== mgsR (Regulatory protein MgsR) in Bacillus subtilis ==

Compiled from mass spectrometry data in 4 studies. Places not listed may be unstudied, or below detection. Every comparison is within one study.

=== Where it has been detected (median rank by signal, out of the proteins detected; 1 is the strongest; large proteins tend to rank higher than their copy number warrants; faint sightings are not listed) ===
pellicle biofilm  #1600 of 2500 (1 study)

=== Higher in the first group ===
75 g/L surfactin (10 min) vs untreated — Bacillus subtilis strain 168 (KM0) cells grown in mineral salt medium — 7.2× (n=3)
3% ethanol (60 min) vs untreated, in rsbRA/rsbS stop-codon strain — Bacillus subtilis PY79 cells with stop codons in rsbRA and rsbS and deletion of other stressosome components — quantified only in Stop ethanol (n=3)
15 min at 54 °C vs before heat shock, wild type — Bacillus subtilis cultures grown in LB medium at 37 °C — 6.5× (n=3)

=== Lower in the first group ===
transition phase vs late exponential phase, wild type — Bacillus subtilis 168 cells grown in LB — quantified only in WT late exp. (n=4)
transition phase vs late exponential phase, ymcA deletion — Bacillus subtilis 168 cells grown in LB — 2.9× (n=4)
ymcA deletion vs (p)ppGpp0 parent, late exponential phase — Bacillus subtilis 168 cells grown in LB — 2.9× (n=4)
20 h vs 8 h of biofilm growth — pellicle biofilm of Bacillus subtilis NCIB 3610 — 6.9× (n=3)